N-Acetylthreonine

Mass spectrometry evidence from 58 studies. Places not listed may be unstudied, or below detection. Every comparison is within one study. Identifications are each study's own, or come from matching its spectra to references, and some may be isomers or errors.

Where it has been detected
• blood plasma (Homo sapiens): 11 studies
• blood serum (Homo sapiens): 6 studies
• blood serum (Mus musculus): 6 studies
• feces (Homo sapiens): 3 studies
• urine (Homo sapiens): 3 studies
• cecal contents (Mus musculus): 3 studies
• blood plasma (Mus musculus): 3 studies
• skeletal muscle (Bos taurus): 2 studies
• lung (Mus musculus): 2 studies
• feces (Mus musculus): 2 studies
• colon contents (Mus musculus): 2 studies
• gastrocnemius muscle (Mus musculus): 2 studies
• right ventricle (Rattus norvegicus): 2 studies
• MDCK cells (Canis lupus familiaris): 1 study
• mother bulb (Corydalis yanhusuo): 1 study
• son bulb (Corydalis yanhusuo): 1 study
• fruit (Eriobotrya japonica): 1 study
• scalp (Homo sapiens): 1 study
• blood serum (Homo sapiens with Plasmodium falciparum): 1 study
• liver (Homo sapiens): 1 study
• fallopian tube epithelial cells (Homo sapiens): 1 study
• ovarian cancer cells (Homo sapiens): 1 study
• cerebrospinal fluid (Homo sapiens): 1 study
• IMR-90 cells (Homo sapiens): 1 study
• clear cell renal cell carcinoma (Homo sapiens): 1 study
• kidney (Homo sapiens): 1 study
• liver (Macaca fascicularis): 1 study
• blood serum (Macaca fascicularis): 1 study
• hepatic portal vein serum (Macaca fascicularis): 1 study
• hindbrain (Mus musculus): 1 study
• cecal contents (Mus musculus with Clostridioides difficile): 1 study
• blood plasma (Mus musculus with Plasmodium chabaudi): 1 study
• cecum (Mus musculus with Escherichia coli): 1 study
• cecum (Mus musculus): 1 study
• Fh1fl/fl cells (Mus musculus): 1 study
• Fh1-/- cells (Mus musculus): 1 study
• spleen B cells (Mus musculus): 1 study
• cultured kidney cells (Mus musculus): 1 study
• heart (Mus musculus): 1 study
• colon mucosa (Mus musculus): 1 study
• proximal small intestine contents (Mus musculus): 1 study
• mid small intestine contents (Mus musculus): 1 study
• distal small intestine contents (Mus musculus): 1 study
• CD8+ T cells (Mus musculus): 1 study
• rumen fluid (Ovis aries): 1 study
• fruit (Prunus armeniaca): 1 study
• hippocampus (Rattus norvegicus): 1 study
• blood plasma (Rattus norvegicus): 1 study

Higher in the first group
• amoxicillin vs vehicle — luminal contents of the cecum of C57BL/6 mice — 3.6-fold (n=6)
• maturity period vs expansion period — mother bulbs of field-grown Corydalis yanhusuo — 1.9-fold (n=3)

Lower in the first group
• G6pd knockout vs G6pd control — activated splenic naive CD8+ T cells from male C57BL/6J mice, cultured with anti-CD3, anti-CD28 and IL-2 for 24 h — 5.3-fold (n=3)
• Pgd knockout vs Pgd flox/flox control — activated splenic CD8+ T cells from mice, cultured 24 h with anti-CD3, anti-CD28 and IL-2 — 2-fold (n=3)
• 24 h after C. difficile challenge vs before challenge — cecal content of cefoperazone-treated adult C57BL/6 mice — 11-fold (n=7)
• 30 h after C. difficile challenge vs before challenge — cecal content of cefoperazone-treated adult C57BL/6 mice — 29-fold (n=7)
• Fh1 knockout vs Fh1fl/fl, both with non-targeting siRNA — mouse Fh1-/- kidney-derived cell clones CL1 and CL19 vs mouse Fh1fl/fl kidney-derived cells — 1.9-fold (n=5)

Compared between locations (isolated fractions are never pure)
• son bulb vs mother bulb, expansion period — Corydalis yanhusuo — 1.9-fold higher (n=3)